== FLAG-AGB1 co-immunoprecipitation from Arabidopsis thaliana leaf plasma membranes after 12 h of salt stress ==

The heterotrimeric G protein of Arabidopsis contains one Gβ subunit, AGB1, which acts together with a Gγ subunit as a signalling dimer. Hydroponic plants were given 100 mM NaCl for 12 h: either agb1-2 null mutants expressing FLAG-tagged AGB1 from the 35S promoter, or untagged wild-type Col-0 as the control. Rosette leaf plasma membranes were enriched by two-phase partitioning, solubilised in detergent and captured on anti-FLAG affinity beads.

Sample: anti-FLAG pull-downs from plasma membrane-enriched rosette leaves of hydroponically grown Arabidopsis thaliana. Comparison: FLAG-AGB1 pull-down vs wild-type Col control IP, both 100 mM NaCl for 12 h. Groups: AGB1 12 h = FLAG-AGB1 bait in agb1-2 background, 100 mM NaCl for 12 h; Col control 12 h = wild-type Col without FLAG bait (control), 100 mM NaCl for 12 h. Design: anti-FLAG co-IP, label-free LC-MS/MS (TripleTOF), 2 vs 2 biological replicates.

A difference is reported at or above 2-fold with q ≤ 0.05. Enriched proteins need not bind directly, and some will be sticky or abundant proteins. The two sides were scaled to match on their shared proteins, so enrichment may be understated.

Of 159 proteins compared, 2 were enriched.

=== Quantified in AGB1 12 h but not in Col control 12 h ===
- gi|15236122 – guanine nucleotide-binding protein subunit beta: 2/2 replicates
- gi|18412777 – guanine nucleotide-binding protein subunit gamma 1: 2/2 replicates

The tagged AGB1 bait and the Gγ subunit AGG1 distinguish the FLAG pull-down from the wild-type background, consistent with AGB1 forming a constitutive Gβγ dimer.